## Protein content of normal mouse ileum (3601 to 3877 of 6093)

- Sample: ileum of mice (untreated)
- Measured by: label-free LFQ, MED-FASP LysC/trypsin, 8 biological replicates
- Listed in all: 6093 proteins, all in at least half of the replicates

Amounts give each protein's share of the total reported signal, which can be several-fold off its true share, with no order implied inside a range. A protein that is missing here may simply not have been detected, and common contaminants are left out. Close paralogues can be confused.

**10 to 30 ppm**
{"gene name": "Aadac", "protein id": "Q99PG0", "protein name": "Arylacetamide deacetylase"}
{"gene name": "Aamdc", "protein id": "Q8R0P4", "protein name": "Mth938 domain-containing protein"}
{"gene name": "Abhd4", "protein id": "Q8VD66", "protein name": "(Lyso)-N-acylphosphatidylethanolamine lipase"}
{"gene name": "Acsl4", "protein id": "Q9QUJ7", "protein name": "Long-chain-fatty-acid--CoA ligase 4"}
{"gene name": "Adcy6", "protein id": "Q01341", "protein name": "Adenylate cyclase type 6"}
{"gene name": "Adipoq", "protein id": "Q60994", "protein name": "Adiponectin"}
{"gene name": "Afg2a", "protein id": "Q3UMC0", "protein name": "ATPase family gene 2 protein homolog A"}
{"gene name": "Agl", "protein id": "F8VPN4", "protein name": "Glycogen debranching enzyme"}
{"gene name": "Aip", "protein id": "O08915", "protein name": "AH receptor-interacting protein"}
{"gene name": "Aldh3b2", "protein id": "E9Q3E1", "protein name": "Aldehyde dehydrogenase family 3 member B2"}
{"gene name": "Amacr", "protein id": "O09174", "protein name": "Alpha-methylacyl-CoA racemase"}
{"gene name": "Ankrd17", "protein id": "Q99NH0", "protein name": "Ankyrin repeat domain-containing protein 17"}
{"gene name": "Ankzf1", "protein id": "Q80UU1", "protein name": "tRNA endonuclease ANKZF1"}
{"gene name": "Apoc3", "protein id": "P33622", "protein name": "Apolipoprotein C-III"}
{"gene name": "Arfgap2", "protein id": "Q99K28", "protein name": "ADP-ribosylation factor GTPase-activating protein 2"}
{"gene name": "Arfgef3", "protein id": "Q3UGY8", "protein name": "Brefeldin A-inhibited guanine nucleotide-exchange protein 3"}
{"gene name": "Arhgap45", "protein id": "Q3TBD2", "protein name": "Rho GTPase-activating protein 45"}
{"gene name": "Ash2l", "protein id": "Q91X20", "protein name": "Set1/Ash2 histone methyltransferase complex subunit ASH2"}
{"gene name": "Atg2a", "protein id": "Q6P4T0", "protein name": "Autophagy-related protein 2 homolog A"}
{"gene name": "Atp2b3", "protein id": "Q0VF55", "protein name": "Calcium-transporting ATPase"}
{"gene name": "Auh", "protein id": "Q9JLZ3", "protein name": "Methylglutaconyl-CoA hydratase, mitochondrial"}
{"gene name": "Bag3", "protein id": "Q9JLV1", "protein name": "BAG family molecular chaperone regulator 3"}
{"gene name": "Baz2a", "protein id": "Q91YE5", "protein name": "Bromodomain adjacent to zinc finger domain protein 2A"}
{"gene name": "Bcar1", "protein id": "Q61140", "protein name": "Breast cancer anti-estrogen resistance protein 1"}
{"gene name": "Bckdha", "protein id": "P50136", "protein name": "2-oxoisovalerate dehydrogenase subunit alpha, mitochondrial"}
{"gene name": "Bola2", "protein id": "Q8BGS2", "protein name": "BolA-like protein 2"}
{"gene name": "Brk1", "protein id": "Q91VR8", "protein name": "Protein BRICK1"}
{"gene name": "Bud31", "protein id": "Q6PGH1", "protein name": "Protein BUD31 homolog"}
{"gene name": "Ca3", "protein id": "P16015", "protein name": "Carbonic anhydrase 3"}
{"gene name": "Capn5", "protein id": "O08688", "protein name": "Calpain-5"}
{"gene name": "Cbfb", "protein id": "Q08024", "protein name": "Core-binding factor subunit beta"}
{"gene name": "Cc2d1a", "protein id": "Q8K1A6", "protein name": "Coiled-coil and C2 domain-containing protein 1A"}
{"gene name": "Cc2d1b", "protein id": "Q8BRN9", "protein name": "Coiled-coil and C2 domain-containing protein 1B"}
{"gene name": "Ccdc86", "protein id": "Q9JJ89", "protein name": "Coiled-coil domain-containing protein 86"}
{"gene name": "Ccdc90b", "protein id": "Q8C3X2", "protein name": "Coiled-coil domain-containing protein 90B, mitochondrial"}
{"gene name": "Cd99", "protein id": "Q8VCN6", "protein name": "CD99 antigen"}
{"gene name": "Cdc16", "protein id": "Q8R349", "protein name": "Cell division cycle protein 16 homolog"}
{"gene name": "Cdk6", "protein id": "Q64261", "protein name": "Cyclin-dependent kinase 6"}
{"gene name": "Cela1", "protein id": "Q91X79", "protein name": "Chymotrypsin-like elastase family member 1"}
{"gene name": "Cept1", "protein id": "Q8BGS7", "protein name": "Choline/ethanolaminephosphotransferase 1"}
{"gene name": "Chchd1", "protein id": "Q9CQA6", "protein name": "Small ribosomal subunit protein mS37"}
{"gene name": "Chmp4c", "protein id": "Q9D7F7", "protein name": "Charged multivesicular body protein 4c"}
{"gene name": "Ciapin1", "protein id": "Q8WTY4", "protein name": "Anamorsin"}
{"gene name": "Cirbp", "protein id": "P60824", "protein name": "Cold-inducible RNA-binding protein"}
{"gene name": "Clasp2", "protein id": "Q8BRT1", "protein name": "CLIP-associating protein 2"}
{"gene name": "Clcn2", "protein id": "Q9R0A1", "protein name": "Chloride channel protein 2"}
{"gene name": "Clcn3", "protein id": "P51791", "protein name": "H(+)/Cl(-) exchange transporter 3"}
{"gene name": "Clec2h", "protein id": "Q8C1T8", "protein name": "C-type lectin domain family 2 member H"}
{"gene name": "Cnot11", "protein id": "Q9CWN7", "protein name": "CCR4-NOT transcription complex subunit 11"}
{"gene name": "Cnot3", "protein id": "Q8K0V4", "protein name": "CCR4-NOT transcription complex subunit 3"}
{"gene name": "Cpne2", "protein id": "P59108", "protein name": "Copine-2"}
{"gene name": "Cpped1", "protein id": "Q8BFS6", "protein name": "Serine/threonine-protein phosphatase CPPED1"}
{"gene name": "Creb1", "protein id": "Q01147", "protein name": "Cyclic AMP-responsive element-binding protein 1"}
{"gene name": "Crmp1", "protein id": "P97427", "protein name": "Dihydropyrimidinase-related protein 1"}
{"gene name": "Cryzl1", "protein id": "Q921W4", "protein name": "Quinone oxidoreductase-like protein 1"}
{"gene name": "Csnk2a2", "protein id": "O54833", "protein name": "Casein kinase II subunit alpha'"}
{"gene name": "Ctdp1", "protein id": "Q7TSG2", "protein name": "RNA polymerase II subunit A C-terminal domain phosphatase"}
{"gene name": "Ctps2", "protein id": "P70303", "protein name": "CTP synthase 2"}
{"gene name": "Cul4b", "protein id": "A2A432", "protein name": "Cullin-4B"}
{"gene name": "Cux1", "protein id": "P53564", "protein name": "Homeobox protein cut-like 1"}
{"gene name": "Cyb5r1", "protein id": "Q9DB73", "protein name": "NADH-cytochrome b5 reductase 1"}
{"gene name": "Czib", "protein id": "Q8BHG2", "protein name": "CXXC motif containing zinc binding protein"}
{"gene name": "Dcakd", "protein id": "Q8BHC4", "protein name": "Dephospho-CoA kinase domain-containing protein"}
{"gene name": "Dctn6", "protein id": "Q9WUB4", "protein name": "Dynactin subunit 6"}
{"gene name": "Ddhd2", "protein id": "Q80Y98", "protein name": "Triacylglycerol hydrolase DDHD2"}
{"gene name": "Deptor", "protein id": "Q570Y9", "protein name": "DEP domain-containing mTOR-interacting protein"}
{"gene name": "Dgka", "protein id": "O88673", "protein name": "Diacylglycerol kinase alpha"}
{"gene name": "Diablo", "protein id": "Q9JIQ3", "protein name": "Diablo IAP-binding mitochondrial protein"}
{"gene name": "Dip2a", "protein id": "Q8BWT5", "protein name": "Disco-interacting protein 2 homolog A"}
{"gene name": "Dip2b", "protein id": "Q3UH60", "protein name": "Disco-interacting protein 2 homolog B"}
{"gene name": "Dnajb12", "protein id": "Q9QYI4", "protein name": "DnaJ homolog subfamily B member 12"}
{"gene name": "Dpt", "protein id": "Q9QZZ6", "protein name": "Dermatopontin"}
{"gene name": "Ear6", "protein id": "Q923L7", "protein name": "Ear6 protein"}
{"gene name": "Ears2", "protein id": "Q9CXJ1", "protein name": "Nondiscriminating glutamyl-tRNA synthetase EARS2, mitochondrial"}
{"gene name": "Ecm1", "protein id": "Q61508", "protein name": "Extracellular matrix protein 1"}
{"gene name": "Eed", "protein id": "Q921E6", "protein name": "Polycomb protein EED"}
{"gene name": "Efemp1", "protein id": "Q8BPB5", "protein name": "EGF-containing fibulin-like extracellular matrix protein 1"}
{"gene name": "Efr3a", "protein id": "Q8BG67", "protein name": "Protein EFR3 homolog A"}
{"gene name": "Eif2b3", "protein id": "B1AUN2", "protein name": "Translation initiation factor eIF2B subunit gamma"}
{"gene name": "Elp2", "protein id": "Q91WG4", "protein name": "Elongator complex protein 2"}
{"gene name": "Emc2", "protein id": "Q9CRD2", "protein name": "ER membrane protein complex subunit 2"}
{"gene name": "Emc6", "protein id": "Q9CQW0", "protein name": "ER membrane protein complex subunit 6"}
{"gene name": "Emc8", "protein id": "O70378", "protein name": "ER membrane protein complex subunit 8"}
{"gene name": "Eml1", "protein id": "Q05BC3", "protein name": "Echinoderm microtubule-associated protein-like 1"}
{"gene name": "Eml3", "protein id": "Q8VC03", "protein name": "Echinoderm microtubule-associated protein-like 3"}
{"gene name": "Enpp7", "protein id": "Q3TIW9", "protein name": "Ectonucleotide pyrophosphatase/phosphodiesterase family member 7"}
{"gene name": "Ephb2", "protein id": "P54763", "protein name": "Ephrin type-B receptor 2"}
{"gene name": "Ephb4", "protein id": "P54761", "protein name": "Ephrin type-B receptor 4"}
{"gene name": "Ercc2", "protein id": "O08811", "protein name": "General transcription and DNA repair factor IIH helicase subunit XPD"}
{"gene name": "Ergic3", "protein id": "Q9CQE7", "protein name": "Endoplasmic reticulum-Golgi intermediate compartment protein 3"}
{"gene name": "Esrra", "protein id": "O08580", "protein name": "Steroid hormone receptor ERR1"}
{"gene name": "Exosc3", "protein id": "Q7TQK4", "protein name": "Exosome complex component RRP40"}
{"gene name": "Exosc5", "protein id": "Q9CRA8", "protein name": "Exosome complex component RRP46"}
{"gene name": "Exosc9", "protein id": "Q9JHI7", "protein name": "Exosome complex component RRP45"}
{"gene name": "F8a1", "protein id": "Q00558", "protein name": "40-kDa huntingtin-associated protein"}
{"gene name": "Fads2", "protein id": "Q9Z0R9", "protein name": "Acyl-CoA 6-desaturase"}
{"gene name": "Fam177a1", "protein id": "Q8BR63", "protein name": "Protein FAM177A1"}
{"gene name": "Fam83b", "protein id": "Q0VBM2", "protein name": "Protein FAM83B"}
{"gene name": "Far2", "protein id": "Q7TNT2", "protein name": "Fatty acyl-CoA reductase 2"}
{"gene name": "Fhip1b", "protein id": "Q3U2I3", "protein name": "FHF complex subunit HOOK-interacting protein 1B"}
{"gene name": "Fibp", "protein id": "Q9JI19", "protein name": "Acidic fibroblast growth factor intracellular-binding protein"}
{"gene name": "Fkbp10", "protein id": "Q61576", "protein name": "Peptidyl-prolyl cis-trans isomerase FKBP10"}
{"gene name": "Galnt2", "protein id": "Q6PB93", "protein name": "Polypeptide N-acetylgalactosaminyltransferase 2"}
{"gene name": "Gbe1", "protein id": "Q9D6Y9", "protein name": "1,4-alpha-glucan-branching enzyme"}
{"gene name": "Gcnt3", "protein id": "Q5JCT0", "protein name": "Beta-1,3-galactosyl-O-glycosyl-glycoprotein beta-1,6-N-acetylglucosaminyltransferase 3"}
{"gene name": "Gdpgp1", "protein id": "Q3TLS3", "protein name": "GDP-D-glucose phosphorylase 1"}
{"gene name": "Gid8", "protein id": "Q9D7M1", "protein name": "Glucose-induced degradation protein 8 homolog"}
{"gene name": "Gnao1", "protein id": "P18872", "protein name": "Guanine nucleotide-binding protein G(o) subunit alpha"}
{"gene name": "Gng10", "protein id": "Q9CXP8", "protein name": "Guanine nucleotide-binding protein G(I)/G(S)/G(O) subunit gamma-10"}
{"gene name": "Gng2", "protein id": "P63213", "protein name": "Guanine nucleotide-binding protein G(I)/G(S)/G(O) subunit gamma-2"}
{"gene name": "Gnl3", "protein id": "Q8CI11", "protein name": "Guanine nucleotide-binding protein-like 3"}
{"gene name": "Gpc4", "protein id": "P51655", "protein name": "Glypican-4"}
{"gene name": "Grwd1", "protein id": "Q810D6", "protein name": "Glutamate-rich WD repeat-containing protein 1"}
{"gene name": "Gtf3c2", "protein id": "D3Z7I0", "protein name": "General transcription factor 3C polypeptide 2"}
{"gene name": "Hars2", "protein id": "Q99KK9", "protein name": "Histidine--tRNA ligase, mitochondrial"}
{"gene name": "Hccs", "protein id": "P53702", "protein name": "Holocytochrome c-type synthase"}
{"gene name": "Hcfc2", "protein id": "Q9D968", "protein name": "Host cell factor 2"}
{"gene name": "Hmgcs2", "protein id": "P54869", "protein name": "Hydroxymethylglutaryl-CoA synthase, mitochondrial"}
{"gene name": "Hook2", "protein id": "Q7TMK6", "protein name": "Protein Hook homolog 2"}
{"gene name": "Hrg", "protein id": "Q9ESB3", "protein name": "Histidine-rich glycoprotein"}
{"gene name": "Hs1bp3", "protein id": "Q3TC93", "protein name": "HCLS1-binding protein 3"}
{"gene name": "Hsd11b1", "protein id": "P50172", "protein name": "11-beta-hydroxysteroid dehydrogenase 1"}
{"gene name": "Hsdl1", "protein id": "Q8BTX9", "protein name": "Inactive hydroxysteroid dehydrogenase-like protein 1"}
{"gene name": "Igkv4-70", "protein id": "P04944", "protein name": "Ig kappa chain V-VI region NQ5-78.2.6"}
{"gene name": "Inpp5b", "protein id": "Q8K337", "protein name": "Type II inositol 1,4,5-trisphosphate 5-phosphatase"}
{"gene name": "Ipo11", "protein id": "Q8K2V6", "protein name": "Importin-11"}
{"gene name": "Irak4", "protein id": "Q8R4K2", "protein name": "Interleukin-1 receptor-associated kinase 4"}
{"gene name": "Irf2bp1", "protein id": "Q8R3Y8", "protein name": "Interferon regulatory factor 2-binding protein 1"}
{"gene name": "Irf2bp2", "protein id": "E9Q1P8", "protein name": "Interferon regulatory factor 2-binding protein 2"}
{"gene name": "Itga7", "protein id": "Q61738", "protein name": "Integrin alpha-7"}
{"gene name": "Itpr1", "protein id": "P11881", "protein name": "Inositol 1,4,5-trisphosphate-gated calcium channel ITPR1"}
{"gene name": "Jagn1", "protein id": "Q5XKN4", "protein name": "Protein jagunal homolog 1"}
{"gene name": "Jam3", "protein id": "Q9D8B7", "protein name": "Junctional adhesion molecule C"}
{"gene name": "Jpt1", "protein id": "P97825", "protein name": "Jupiter microtubule associated homolog 1"}
{"gene name": "Kalrn", "protein id": "A2CG49", "protein name": "Kalirin"}
{"gene name": "Khnyn", "protein id": "Q80U38", "protein name": "Protein KHNYN"}
{"gene name": "Krr1", "protein id": "Q8BGA5", "protein name": "KRR1 small subunit processome component homolog"}
{"gene name": "Larp7", "protein id": "Q05CL8", "protein name": "La-related protein 7"}
{"gene name": "Lct", "protein id": "F8VPT3", "protein name": "Lactase/phlorizin hydrolase"}
{"gene name": "Lpgat1", "protein id": "Q91YX5", "protein name": "Acyl-CoA:lysophosphatidylglycerol acyltransferase 1"}
{"gene name": "Lyar", "protein id": "Q08288", "protein name": "Cell growth-regulating nucleolar protein"}
{"gene name": "Mars2", "protein id": "Q499X9", "protein name": "Methionine--tRNA ligase, mitochondrial"}
{"gene name": "Mcat", "protein id": "Q8R3F5", "protein name": "Malonyl-CoA-acyl carrier protein transacylase, mitochondrial"}
{"gene name": "Mlxipl", "protein id": "Q99MZ3", "protein name": "Carbohydrate-responsive element-binding protein"}
{"gene name": "Mmgt1", "protein id": "Q8K273", "protein name": "ER membrane protein complex subunit 5"}
{"gene name": "Mob2", "protein id": "Q8VI63", "protein name": "MOB kinase activator 2"}
{"gene name": "Mprip", "protein id": "P97434", "protein name": "Myosin phosphatase Rho-interacting protein"}
{"gene name": "Mroh1", "protein id": "E0CZ22", "protein name": "Maestro heat-like repeat-containing protein family member 1"}
{"gene name": "Mrpl14", "protein id": "Q9D1I6", "protein name": "Large ribosomal subunit protein uL14m"}
{"gene name": "Mrpl18", "protein id": "Q9CQL5", "protein name": "Large ribosomal subunit protein uL18m"}
{"gene name": "Mrpl28", "protein id": "Q9D1B9", "protein name": "Large ribosomal subunit protein bL28m"}
{"gene name": "Mrpl41", "protein id": "Q9CQN7", "protein name": "Large ribosomal subunit protein mL41"}
{"gene name": "Mrpl50", "protein id": "Q8VDT9", "protein name": "Large ribosomal subunit protein mL50"}
{"gene name": "Mrpl58", "protein id": "Q8R035", "protein name": "Large ribosomal subunit protein mL62"}
{"gene name": "Mrps10", "protein id": "Q80ZK0", "protein name": "Small ribosomal subunit protein uS10m"}
{"gene name": "Mrps15", "protein id": "Q9DC71", "protein name": "Small ribosomal subunit protein uS15m"}
{"gene name": "Mrrf", "protein id": "Q9D6S7", "protein name": "Ribosome-recycling factor, mitochondrial"}
{"gene name": "Mtmr12", "protein id": "Q80TA6", "protein name": "Myotubularin-related protein 12"}
{"gene name": "Mtmr9", "protein id": "Q9Z2D0", "protein name": "Myotubularin-related protein 9"}
{"gene name": "Mtnd4", "protein id": "P03911", "protein name": "NADH-ubiquinone oxidoreductase chain 4"}
{"gene name": "Nagpa", "protein id": "Q8BJ48", "protein name": "N-acetylglucosamine-1-phosphodiester alpha-N-acetylglucosaminidase"}
{"gene name": "Nat2", "protein id": "P50295", "protein name": "Arylamine N-acetyltransferase 2"}
{"gene name": "Nelfa", "protein id": "Q8BG30", "protein name": "Negative elongation factor A"}
{"gene name": "Nelfcd", "protein id": "Q922L6", "protein name": "Negative elongation factor D"}
{"gene name": "Nes", "protein id": "Q6P5H2", "protein name": "Nestin"}
{"gene name": "Nfu1", "protein id": "Q9QZ23", "protein name": "NFU1 iron-sulfur cluster scaffold homolog, mitochondrial"}
{"gene name": "Ngp", "protein id": "O08692", "protein name": "Neutrophilic granule protein"}
{"gene name": "Nr3c1", "protein id": "P06537", "protein name": "Glucocorticoid receptor"}
{"gene name": "Nup62", "protein id": "Q63850", "protein name": "Nuclear pore glycoprotein p62"}
{"gene name": "Osbpl9", "protein id": "A2A8Z1", "protein name": "Oxysterol-binding protein-related protein 9"}
{"gene name": "Oxsm", "protein id": "Q9D404", "protein name": "3-oxoacyl-[acyl-carrier-protein] synthase, mitochondrial"}
{"gene name": "Parl", "protein id": "Q5XJY4", "protein name": "Presenilin-associated rhomboid-like protein, mitochondrial"}
{"gene name": "Pawr", "protein id": "Q925B0", "protein name": "PRKC apoptosis WT1 regulator protein"}
{"gene name": "Pde3a", "protein id": "Q9Z0X4", "protein name": "cGMP-inhibited 3',5'-cyclic phosphodiesterase 3A"}
{"gene name": "Pde4dip", "protein id": "Q80YT7", "protein name": "Myomegalin"}
{"gene name": "Pdf", "protein id": "S4R2K0", "protein name": "Peptide deformylase, mitochondrial"}
{"gene name": "Pdzd11", "protein id": "Q9CZG9", "protein name": "PDZ domain-containing protein 11"}
{"gene name": "Pecam1", "protein id": "Q08481", "protein name": "Platelet endothelial cell adhesion molecule"}
{"gene name": "Pes1", "protein id": "Q9EQ61", "protein name": "Pescadillo homolog"}
{"gene name": "Pfdn2", "protein id": "O70591", "protein name": "Prefoldin subunit 2"}
{"gene name": "Pfdn4", "protein id": "E9Q6U4", "protein name": "Prefoldin subunit 4"}
{"gene name": "Pgghg", "protein id": "Q8BP56", "protein name": "Protein-glucosylgalactosylhydroxylysine glucosidase"}
{"gene name": "Pgpep1", "protein id": "Q9ESW8", "protein name": "Pyroglutamyl-peptidase 1"}
{"gene name": "Phpt1", "protein id": "Q9DAK9", "protein name": "14 kDa phosphohistidine phosphatase"}
{"gene name": "Pin1", "protein id": "Q9QUR7", "protein name": "Peptidyl-prolyl cis-trans isomerase NIMA-interacting 1"}
{"gene name": "Pisd", "protein id": "Q8BSF4", "protein name": "Phosphatidylserine decarboxylase proenzyme, mitochondrial"}
{"gene name": "Pllp", "protein id": "Q9DCU2", "protein name": "Plasmolipin"}
{"gene name": "Plpp3", "protein id": "Q99JY8", "protein name": "Phospholipid phosphatase 3"}
{"gene name": "Plscr1", "protein id": "Q9JJ00", "protein name": "Phospholipid scramblase 1"}
{"gene name": "Pofut2", "protein id": "Q8VHI3", "protein name": "GDP-fucose protein O-fucosyltransferase 2"}
{"gene name": "Poglut3", "protein id": "G5E897", "protein name": "Protein O-glucosyltransferase 3"}
{"gene name": "Polr2e", "protein id": "Q80UW8", "protein name": "DNA-directed RNA polymerases I, II, and III subunit RPABC1"}
{"gene name": "Polr2h", "protein id": "Q923G2", "protein name": "DNA-directed RNA polymerases I, II, and III subunit RPABC3"}
{"gene name": "Ppp1r10", "protein id": "Q80W00", "protein name": "Serine/threonine-protein phosphatase 1 regulatory subunit 10"}
{"gene name": "Ppp1r14a", "protein id": "Q91VC7", "protein name": "Protein phosphatase 1 regulatory subunit 14A"}
{"gene name": "Ppp1r9b", "protein id": "Q6R891", "protein name": "Neurabin-2"}
{"gene name": "Ppp3r1", "protein id": "Q63810", "protein name": "Calcineurin subunit B type 1"}
{"gene name": "Ppp4r2", "protein id": "Q0VGB7", "protein name": "Serine/threonine-protein phosphatase 4 regulatory subunit 2"}
{"gene name": "Prcp", "protein id": "Q7TMR0", "protein name": "Lysosomal Pro-X carboxypeptidase"}
{"gene name": "Psme3ip1", "protein id": "Q91WE2", "protein name": "PSME3-interacting protein"}
{"gene name": "Psmg1", "protein id": "Q9JK23", "protein name": "Proteasome assembly chaperone 1"}
{"gene name": "Ptk2b", "protein id": "Q9QVP9", "protein name": "Protein-tyrosine kinase 2-beta"}
{"gene name": "Pycr1", "protein id": "Q922W5", "protein name": "Pyrroline-5-carboxylate reductase 1, mitochondrial"}
{"gene name": "Pygm", "protein id": "Q9WUB3", "protein name": "Glycogen phosphorylase, muscle form"}
{"gene name": "Rab27a", "protein id": "Q9ERI2", "protein name": "Ras-related protein Rab-27A"}
{"gene name": "Rab3gap1", "protein id": "Q80UJ7", "protein name": "Rab3 GTPase-activating protein catalytic subunit"}
{"gene name": "Rab9a", "protein id": "Q9R0M6", "protein name": "Ras-related protein Rab-9A"}
{"gene name": "Rai14", "protein id": "Q9EP71", "protein name": "Ankycorbin"}
{"gene name": "Rala", "protein id": "P63321", "protein name": "Ras-related protein Ral-A"}
{"gene name": "Rap1a", "protein id": "P62835", "protein name": "Ras-related protein Rap-1A"}
{"gene name": "Rbx1", "protein id": "P62878", "protein name": "E3 ubiquitin-protein ligase RBX1"}
{"gene name": "Rdh13", "protein id": "Q8CEE7", "protein name": "Retinol dehydrogenase 13"}
{"gene name": "Renbp", "protein id": "P82343", "protein name": "N-acylglucosamine 2-epimerase"}
{"gene name": "Rheb", "protein id": "Q921J2", "protein name": "GTP-binding protein Rheb"}
{"gene name": "Ripk1", "protein id": "Q60855", "protein name": "Receptor-interacting serine/threonine-protein kinase 1"}
{"gene name": "Rnaset2b/Rnaset2a", "protein id": "C0HKG6", "protein name": "Ribonuclease T2-B"}
{"gene name": "Rnf114", "protein id": "Q9ET26", "protein name": "E3 ubiquitin-protein ligase RNF114"}
{"gene name": "Rras2", "protein id": "P62071", "protein name": "Ras-related protein R-Ras2"}
{"gene name": "Rrp9", "protein id": "Q91WM3", "protein name": "U3 small nucleolar RNA-interacting protein 2"}
{"gene name": "Rtkn", "protein id": "Q8C6B2", "protein name": "Rhotekin"}
{"gene name": "Sars2", "protein id": "Q9JJL8", "protein name": "Serine--tRNA ligase, mitochondrial"}
{"gene name": "Scamp3", "protein id": "O35609", "protein name": "Secretory carrier-associated membrane protein 3"}
{"gene name": "Scg2", "protein id": "Q03517", "protein name": "Secretogranin-2"}
{"gene name": "Scyl3", "protein id": "Q9DBQ7", "protein name": "Protein-associating with the carboxyl-terminal domain of ezrin"}
{"gene name": "Seh1l", "protein id": "Q8R2U0", "protein name": "Nucleoporin SEH1"}
{"gene name": "Sel1l3", "protein id": "Q80TS8", "protein name": "Protein sel-1 homolog 3"}
{"gene name": "Selenom", "protein id": "Q8VHC3", "protein name": "Selenoprotein M"}
{"gene name": "Sgcd", "protein id": "P82347", "protein name": "Delta-sarcoglycan"}
{"gene name": "Sgpp1", "protein id": "Q9JI99", "protein name": "Sphingosine-1-phosphate phosphatase 1"}
{"gene name": "Sh2b1", "protein id": "Q91ZM2", "protein name": "SH2B adapter protein 1"}
{"gene name": "Sh3glb2", "protein id": "Q8R3V5", "protein name": "Endophilin-B2"}
{"gene name": "Sil1", "protein id": "Q9EPK6", "protein name": "Nucleotide exchange factor SIL1"}
{"gene name": "Slc13a2", "protein id": "Q9ES88", "protein name": "Solute carrier family 13 member 2"}
{"gene name": "Slc16a10", "protein id": "Q3U9N9", "protein name": "Monocarboxylate transporter 10"}
{"gene name": "Slc25a51", "protein id": "Q5HZI9", "protein name": "Mitochondrial nicotinamide adenine dinucleotide transporter SLC25A51"}
{"gene name": "Slc29a1", "protein id": "Q9JIM1", "protein name": "Equilibrative nucleoside transporter 1"}
{"gene name": "Slc39a7", "protein id": "Q31125", "protein name": "Zinc transporter SLC39A7"}
{"gene name": "Slc7a1", "protein id": "Q09143", "protein name": "High affinity cationic amino acid transporter 1"}
{"gene name": "Slco2a1", "protein id": "Q9EPT5", "protein name": "Solute carrier organic anion transporter family member 2A1"}
{"gene name": "Sp100", "protein id": "O35892", "protein name": "Nuclear autoantigen Sp-100"}
{"gene name": "Srsf4", "protein id": "Q8VE97", "protein name": "Serine/arginine-rich splicing factor 4"}
{"gene name": "Stat2", "protein id": "Q9WVL2", "protein name": "Signal transducer and activator of transcription 2"}
{"gene name": "Sting1", "protein id": "Q3TBT3", "protein name": "Stimulator of interferon genes protein"}
{"gene name": "Stk25", "protein id": "Q9Z2W1", "protein name": "Serine/threonine-protein kinase 25"}
{"gene name": "Strn4", "protein id": "P58404", "protein name": "Striatin-4"}
{"gene name": "Stx16", "protein id": "Q8BVI5", "protein name": "Syntaxin-16"}
{"gene name": "Stxbp1", "protein id": "O08599", "protein name": "Syntaxin-binding protein 1"}
{"gene name": "Taco1", "protein id": "Q8K0Z7", "protein name": "Translational activator of cytochrome c oxidase 1"}
{"gene name": "Tbc1d13", "protein id": "Q8R3D1", "protein name": "TBC1 domain family member 13"}
{"gene name": "Tex264", "protein id": "E9Q137", "protein name": "Testis-expressed protein 264 homolog"}
{"gene name": "Thap12", "protein id": "Q9CUX1", "protein name": "52 kDa repressor of the inhibitor of the protein kinase"}
{"gene name": "Tm7sf2", "protein id": "Q71KT5", "protein name": "Delta(14)-sterol reductase TM7SF2"}
{"gene name": "Tmem19", "protein id": "Q91W52", "protein name": "Transmembrane protein 19"}
{"gene name": "Tmprss4", "protein id": "Q8VCA5", "protein name": "Transmembrane protease serine 4"}
{"gene name": "Tnfaip8", "protein id": "Q921Z5", "protein name": "Tumor necrosis factor alpha-induced protein 8"}
{"gene name": "Tnpo2", "protein id": "Q99LG2", "protein name": "Transportin-2"}
{"gene name": "Tox4", "protein id": "Q8BU11", "protein name": "TOX high mobility group box family member 4"}
{"gene name": "Tpk1", "protein id": "Q9R0M5", "protein name": "Thiamine pyrophosphokinase 1"}
{"gene name": "Tpmt", "protein id": "O55060", "protein name": "Thiopurine S-methyltransferase"}
{"gene name": "Trappc1", "protein id": "Q5NCF2", "protein name": "Trafficking protein particle complex subunit 1"}
{"gene name": "Trim16", "protein id": "Q99PP9", "protein name": "Tripartite motif-containing protein 16"}
{"gene name": "Tsen34", "protein id": "Q8BMZ5", "protein name": "tRNA-splicing endonuclease subunit Sen34"}
{"gene name": "Ttyh3", "protein id": "Q6P5F7", "protein name": "Protein tweety homolog 3"}
{"gene name": "Txlna", "protein id": "Q6PAM1", "protein name": "Alpha-taxilin"}
{"gene name": "Ube2z", "protein id": "Q3UE37", "protein name": "Ubiquitin-conjugating enzyme E2 Z"}
{"gene name": "Ubl5", "protein id": "Q9EPV8", "protein name": "Ubiquitin-like protein 5"}
{"gene name": "Upf2", "protein id": "A2AT37", "protein name": "Regulator of nonsense transcripts 2"}
{"gene name": "Usp3", "protein id": "Q91W36", "protein name": "Ubiquitin carboxyl-terminal hydrolase 3"}
{"gene name": "Vti1b", "protein id": "O88384", "protein name": "Vesicle transport through interaction with t-SNAREs homolog 1B"}
{"gene name": "Washc2", "protein id": "Q6PGL7", "protein name": "WASH complex subunit 2"}
{"gene name": "Wbp2", "protein id": "P97765", "protein name": "WW domain-binding protein 2"}
{"gene name": "Wdr18", "protein id": "Q4VBE8", "protein name": "WD repeat-containing protein 18"}
{"gene name": "Wls", "protein id": "Q6DID7", "protein name": "Protein wntless homolog"}
{"gene name": "Wrnip1", "protein id": "Q91XU0", "protein name": "ATPase WRNIP1"}
{"gene name": "Xpot", "protein id": "Q9CRT8", "protein name": "Exportin-T"}
{"gene name": "Yy1", "protein id": "Q00899", "protein name": "Transcriptional repressor protein YY1"}
{"gene name": "Zmiz1", "protein id": "Q6P1E1", "protein name": "Zinc finger MIZ domain-containing protein 1"}